Rat INS-1E insulinoma cells after 16 hours of thapsigargin versus untreated (rows 1–159 of 479)

INS-1E is a rat insulinoma line used as a model of pancreatic β-cells. Thapsigargin irreversibly inhibits the SERCA pump that fills the endoplasmic reticulum with calcium, causing ER calcium depletion and ER stress. Cells treated with 200 nM thapsigargin for 16 hours are compared with cells harvested at the start of treatment.

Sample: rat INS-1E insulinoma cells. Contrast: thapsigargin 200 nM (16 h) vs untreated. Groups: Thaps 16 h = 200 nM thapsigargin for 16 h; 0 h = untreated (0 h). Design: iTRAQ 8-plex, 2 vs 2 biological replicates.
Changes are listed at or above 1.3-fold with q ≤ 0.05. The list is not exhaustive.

Of 5548 proteins compared, 14 were higher and 465 lower in “Thaps 16 h” than in “0 h”.

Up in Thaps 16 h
Gene name	Protein	Factor
Daam1	Dishevelled associated activator of morphogenesis 1 (Predicted)	4.5-fold
LOC100911132	Protein LOC100911132	3.8-fold
D2hgdh	D-2-hydroxyglutarate dehydrogenase, mitochondrial	3.6-fold
Nelfb	Protein Cobra1	3.3-fold
Rfx5	Protein Rfx5	3.1-fold
Trim72	Tripartite motif-containing protein 72	3-fold
Tfam	Transcription factor A, mitochondrial	2.9-fold
Dfna5	Protein Dfna5	2.8-fold
Arpc5l	Actin-related protein 2/3 complex subunit 5-like protein	2.8-fold
Rbp1	Retinol-binding protein 1	2.7-fold
Aimp1	Protein Aimp1	2.7-fold
D3ZW87	Uncharacterized protein	2.5-fold
Snx32	Protein Snx32	2.4-fold
Rtraf	RNA transcription, translation and transport factor protein	2.3-fold

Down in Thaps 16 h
Gene	Protein name	Factor
Sumf2	Protein Sumf2	14-fold
LOC501282	Protein LOC501282	12-fold
Ccnd2	Cyclin D2, isoform CRA_d	8.6-fold
Prkcsh	Protein Prkcsh	8.4-fold
Zfand5	AN1-type zinc finger protein 5	7.4-fold
Creld2	Protein disulfide isomerase Creld2	7.4-fold
Rcn2	Reticulocalbin-2	7.3-fold
Hmgcr	3-hydroxy-3-methylglutaryl-coenzyme A reductase	7.2-fold
Rnf187	E3 ubiquitin-protein ligase RNF187	6.5-fold
LOC100912469	Protein LOC100912469	6.5-fold
Pofut2	Protein O-fucosyltransferase 2 (Predicted), isoform CRA_a	6.1-fold
S100a10	Protein S100-A10	6-fold
Ntrk1	High affinity nerve growth factor receptor	6-fold
Iapp	Islet amyloid polypeptide	5.6-fold
Pnpla2	Patatin-like phospholipase domain-containing protein 2	5.4-fold
Nenf	Neudesin	5.2-fold
Pon2	Serum paraoxonase/arylesterase 2	5-fold
Srebf2	Sterol regulatory element-binding protein 2	4.9-fold
Fam115a	Protein Fam115a	4.9-fold
Erap1	Endoplasmic reticulum aminopeptidase 1	4.8-fold
Fdft1	Squalene synthase	4.6-fold
Hyou1	Hypoxia up-regulated protein 1	4.5-fold
Serf2	Protein Serf2	4.5-fold
Pdia6	Protein disulfide-isomerase A6	4.2-fold
Erp44		3.9-fold
P4ha1	Prolyl 4-hydroxylase subunit alpha-1	3.9-fold
Dnajc3	DnaJ homolog subfamily C member 3	3.8-fold
Hmgcs1	Hydroxymethylglutaryl-CoA synthase, cytoplasmic	3.8-fold
Hsp90b1	Endoplasmin	3.7-fold
Foxred2	Protein Foxred2	3.7-fold
Wbp5	Protein Wbp5	3.7-fold
Stmn3	Stathmin	3.7-fold
Timm8b	Mitochondrial import inner membrane translocase subunit Tim8 B	3.7-fold
P4ha2	Procollagen-proline, 2-oxoglutarate 4-dioxygenase (Proline 4-hydroxylase), alpha II polypeptide (Predicted), isoform CRA_a	3.6-fold
Pdzk1ip1	PDZK1-interacting protein 1	3.5-fold
Hspa5	Endoplasmic reticulum chaperone BiP	3.5-fold
Mafa	Transcription factor MafA	3.4-fold
Calr	Calreticulin	3.4-fold
Ube2s	Ubiquitin-conjugating enzyme E2 S	3.3-fold
Erp29	Endoplasmic reticulum resident protein 29	3.3-fold
Wnt4	Protein Wnt	3.2-fold
Txndc15	Thioredoxin domain-containing protein 15	3.2-fold
Myrf	Protein Mrf	3.2-fold
F1M582	Uncharacterized protein	3.2-fold
Uhrf1	E3 ubiquitin-protein ligase UHRF1	3.2-fold
Pnmal2	Protein Pnmal2	3.2-fold
App	Amyloid-beta precursor protein	3.1-fold
Kirrel3	Protein Kirrel3	3.1-fold
Clstn3	Calsyntenin-3	3.1-fold
Cib1	Calcium and integrin-binding protein 1	3.1-fold
Adam17	A disintegrin and metalloproteinase domain 17 (Tumor necrosis factor, alpha, converting enzyme), isoform CRA_a	3-fold
Sema4b	Protein Sema4b	3-fold
Stmn2	Stathmin-2	3-fold
P4htm	Protein P4htm	3-fold
Krt8	Keratin, type II cytoskeletal 8	3-fold
Sorl1	Protein Sorl1	3-fold
Kcnh6	Potassium voltage-gated channel subfamily H member 6	2.9-fold
Amfr	Protein Amfr	2.9-fold
Minpp1	Multiple inositol polyphosphate phosphatase 1	2.9-fold
Rnf170	Protein Rnf170	2.8-fold
Prdx4	Peroxiredoxin-4	2.8-fold
Disp2	Dispatched homolog 2 (Drosophila) (Predicted), isoform CRA_d	2.8-fold
Itm2c	Integral membrane protein 2C	2.8-fold
Sez6l2	Protein Sez6l2	2.8-fold
Edem2	ER degradation enhancer, mannosidase alpha-like 2	2.8-fold
Zfyve27	Protrudin	2.8-fold
Ttc17	Tetratricopeptide repeat protein 17	2.8-fold
Cltrn	Collectrin	2.8-fold
Mlf2	Myeloid leukemia factor 2 (Predicted), isoform CRA_a	2.8-fold
Dut	Deoxyuridine 5'-triphosphate nucleotidohydrolase	2.7-fold
RT1-CE16	Uncharacterized protein	2.7-fold
Mbrl	Protein Mbrl	2.7-fold
Trim35	E3 ubiquitin-protein ligase TRIM35	2.7-fold
Syt13	Synaptotagmin-13	2.6-fold
Atp6ap1	V-type proton ATPase subunit S1	2.6-fold
Btg3	B-cell translocation gene 3, isoform CRA_b	2.6-fold
Pja2	E3 ubiquitin-protein ligase Praja-2	2.6-fold
LOC100359539	Protein LOC100359539	2.6-fold
LOC100912262	Protein LOC100912262	2.6-fold
Aplp2	Amyloid-like protein 2	2.6-fold
LOC683077	LOC683077 protein	2.6-fold
Ghr	Growth hormone receptor	2.5-fold
Slc9a8	Sodium/hydrogen exchanger	2.5-fold
Zcchc9	Protein Zcchc9	2.5-fold
Cdhr2	Protein Cdhr2	2.5-fold
Zfand3	AN1-type zinc finger protein 3	2.5-fold
Dpy19l4	Protein Dpy19l4	2.5-fold
Bace1	Beta-secretase 1	2.5-fold
Mmp24	Matrix metalloproteinase-24	2.5-fold
Tmem131	Protein Tmem131	2.5-fold
Ero1lb	Protein Ero1lb	2.4-fold
Wls	Protein wntless homolog	2.4-fold
Txndc5	Protein Txndc5	2.4-fold
Atrn	Attractin	2.4-fold
Fam102a	Protein Fam102a	2.4-fold
Tuft1	Protein Tuft1	2.4-fold
Ect2	Protein Ect2	2.4-fold
Jmjd8	JmjC domain-containing protein 8	2.4-fold
Maged2	Melanoma antigen, family D, 2	2.4-fold
Enc1	Nuclear restricted protein in brain	2.4-fold
Klhl7	Kelch-like protein 7	2.3-fold
Ext2	Exostoses (Multiple) 2 (Predicted)	2.3-fold
Rtf2	Replication termination factor 2	2.3-fold
Sesn2	Protein Sesn2	2.3-fold
LOC100359600	Importin subunit alpha	2.3-fold
Cnpy3	Protein Cnpy3	2.3-fold
RGD1310313	Protein RGD1310313	2.3-fold
Naa40	Protein Naa40	2.2-fold
Ccpg1	Cell cycle progression 1 (Predicted), isoform CRA_b	2.2-fold
Pcsk6	Proprotein convertase subtilisin/kexin type 6	2.2-fold
Pcdha6	Protein Pcdha6	2.2-fold
Setbp1	Protein Setbp1	2.2-fold
Klhl9	Kelch-like 9 (Drosophila)	2.2-fold
Lztr1	Leucine-zipper-like transcription regulator 1	2.2-fold
LOC690918	Protein LOC690918	2.1-fold
Ireb2	Iron-responsive element-binding protein 2	2.1-fold
Phyh	Phytanoyl-CoA dioxygenase, peroxisomal	2.1-fold
Stard4	Protein Stard4	2.1-fold
Abca1	Protein Abca1	2.1-fold
Colgalt1	Glycosyltransferase 25 domain containing 1	2.1-fold
Ganab	Alpha glucosidase 2 alpha neutral subunit (Predicted)	2.1-fold
Nucb2	Nucleobindin 2, isoform CRA_b	2.1-fold
Pdcd4	Programmed cell death protein 4	2.1-fold
Hap1	Huntingtin-associated protein 1	2.1-fold
Fkbp8	Peptidyl-prolyl cis-trans isomerase FKBP8	2.1-fold
Slit1	Slit homolog 1 protein	2.1-fold
Selenof	Selenoprotein F	2.1-fold
Nfasc	Neurofascin	2.1-fold
Mns1	Meiosis-specific nuclear structural protein 1	2.1-fold
Peg3	Protein phosphatase 1 regulatory subunit 15A	2.1-fold
Rbl2	Retinoblastoma-like 2, isoform CRA_a	2.1-fold
Tenm2	Teneurin-2	2.1-fold
Dhcr24	Delta(24)-sterol reductase	2.1-fold
Pcdh1	Protein Pcdh1	2.1-fold
Diras1	Protein Diras1	2-fold
Ptdss1	Phosphatidylserine synthase 1	2-fold
Dnajb12	DnaJ (Hsp40) homolog, subfamily B, member 12	2-fold
Emb	Embigin	2-fold
Sptlc1	Serine palmitoyltransferase 1	2-fold
RGD1310352	Protein RGD1310352	2-fold
Il6st	Interleukin-6 receptor subunit beta	2-fold
Bicd2	Protein Bicd2	2-fold
Txndc11	Protein Txndc11	2-fold
Fam111a	Protein Fam111a	2-fold
Fam171a2	Protein Fam171a2	2-fold

The largest decreases fall on lumenal ER proteins (Sumf2, Prkcsh, Creld2, reticulocalbin-2, Hyou1, Pdia6, Erp44, endoplasmin, Dnajc3) and on cholesterol synthesis (Hmgcr, Hmgcs1, squalene synthase, SREBP2). A lower cellular level of ER lumenal residents after calcium depletion may partly reflect their release from the cell rather than reduced synthesis. Islet amyloid polypeptide and cyclin D2 also drop, while mitochondrial transcription factor A and D-2-hydroxyglutarate dehydrogenase rise.